## glyS, Glycine--tRNA ligase beta subunit in Escherichia coli

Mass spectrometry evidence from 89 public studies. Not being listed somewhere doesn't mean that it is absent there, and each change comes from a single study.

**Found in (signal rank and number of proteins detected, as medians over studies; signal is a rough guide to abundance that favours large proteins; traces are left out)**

• cultured cells (Escherichia coli with Escherichia virus T7); #82 of 2700 (1 study)
• cultured cells (Escherichia coli with Piromyces finnis); #96 of 1600 (1 study)
• adhered cells; #79 of 1000 (1 study)
• cultured cells (Escherichia coli with Eggerthella lenta); #120 of 1300 (1 study)
• cultured cells; #130 of 1600 (72 studies, middle half 100 to 210)
• biofilm; #220 of 2100 (2 studies, 170 to 270)
• cultured cells (Escherichia coli with Escherichia phage hildybeyeler); #290 of 2400 (1 study)
• SNU-C5 cells (Homo sapiens with Escherichia coli); #2800 of 9100 (1 study)

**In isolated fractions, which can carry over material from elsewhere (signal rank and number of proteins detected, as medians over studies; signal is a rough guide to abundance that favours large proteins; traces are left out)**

• cultured cells, membrane vesicles, gradient fraction 8; #15 of 2000 (1 study)
• cultured cells, membrane vesicles, gradient fraction 7; #16 of 2000 (1 study)
• cultured cells, membrane vesicles; #17 of 1500 (1 study)
• cultured cells, membranes; #26 of 2000 (1 study)
• cultured cells, membrane vesicles, gradient fraction 10; #20 of 1100 (1 study)
• cultured cells, protein aggregates; #29 of 2400 (1 study)
• cultured cells, membrane vesicles, gradient fraction 11; #27 of 1900 (1 study)
• cultured cells, membrane vesicles, gradient fraction 6; #31 of 2000 (1 study)
• cultured cells, membrane vesicles, gradient fraction 5; #59 of 2000 (1 study)
• cultured cells, OOPS interphase; #48 of 1100 (1 study)
• cultured cells, membrane vesicles, gradient fraction 3; #73 of 1600 (1 study)
• cultured cells, membrane vesicles, gradient fraction 4; #83 of 2000 (1 study)
• cultured cells, 30S ribosomal particles; #80 of 1000 (1 study)
• cultured cells, 20S particles; #87 of 1100 (1 study)
• culture medium (Escherichia phage lambda with Escherichia coli); #100 of 1500 (1 study)
• cultured cells, soluble high molecular weight fraction; #120 of 1800 (1 study)
• cultured cells, Tris-soluble fraction; #89 of 830 (1 study)
• cultured cells, inclusion bodies; #120 of 1100 (1 study)
• cultured cells, 40S particles; #160 of 1000 (1 study)
• cultured cells, insoluble fraction; #190 of 1500 (4 studies, 60 to 550)
• cultured cells, 50S ribosomal particles; #160 of 860 (1 study)
• cultured cells, Tris/SDS-soluble fraction; #160 of 650 (1 study)
• colony biofilm, outer membrane and extracellular matrix; #160 of 610 (1 study)
• cultured cells, ribosomes; #170 of 660 (1 study)
• cultured cells, Tris/Triton X-100-soluble fraction; #210 of 820 (1 study)
• cultured cells, soluble fraction; #360 of 2100 (1 study)

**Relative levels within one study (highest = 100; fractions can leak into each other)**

• fractions of cultured cells: membrane vesicles, gradient fraction 8 100, membrane vesicles 95, membrane vesicles, gradient fraction 7 77, membrane vesicles, gradient fraction 10 75, down to membrane vesicles, gradient fraction 4 48

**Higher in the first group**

• 5x rnpA49 amplification vs rnpA49 parent, both at 30 C [Escherichia coli K-12 MG1655 cultures]: 1.6-fold (n=2)
• glucose plus casamino acids vs glucose only, strain LY177 [Escherichia coli cells grown in M9 minimal medium]: 2-fold (n=3)
• EPEC-0 infection (2 h) vs uninfected [human SNU-C5 colorectal cancer cells]: 5.9-fold (n=2)
• EPEC-1 infection (2 h) vs uninfected [human SNU-C5 colorectal cancer cells]: 29-fold (n=2)
• EPEC-2 infection (2 h) vs uninfected [human SNU-C5 colorectal cancer cells]: 24-fold (n=2)
• EPEC-1 TirAA infection (2 h) vs uninfected [human SNU-C5 colorectal cancer cells]: 35-fold (n=2)

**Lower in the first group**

• 5x rnpA49 amplification vs rnpA49 parent, both at 40 C [Escherichia coli K-12 MG1655 cultures]: 1.4-fold (n=2)
• K4M* strain vs K4e parental strain, during mevalonate production [engineered formatotrophic Escherichia coli K4 strains carrying the mevalonate pathway plasmid]: 1.7-fold (n=4)
• K4M* strain vs K4e parental strain [engineered formatotrophic Escherichia coli K4 strains]: 2.9-fold (n=3)
• evolved K4Me1 vs K4e parental strain [engineered formatotrophic Escherichia coli K4 strains]: 1.5-fold (n=3)
• evolved K4Me2 vs K4e parental strain [engineered formatotrophic Escherichia coli K4 strains]: 2.7-fold (n=3)

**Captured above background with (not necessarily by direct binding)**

• phosphohistidine analog probe pull-down vs methyl control probe pull-down [photoaffinity probe streptavidin pull-downs from Escherichia coli K-12 lysate]: 2.4-fold (n=3)

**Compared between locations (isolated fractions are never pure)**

• Tris/SDS-soluble fraction vs Tris-soluble fraction [Escherichia coli K-12 MG1655 cells grown in LB to early stationary phase]: 1.6-fold lower (n=3)
• outer membrane vesicles vs parent whole bacteria [Escherichia coli cultured cells]: 8.5-fold lower (n=3)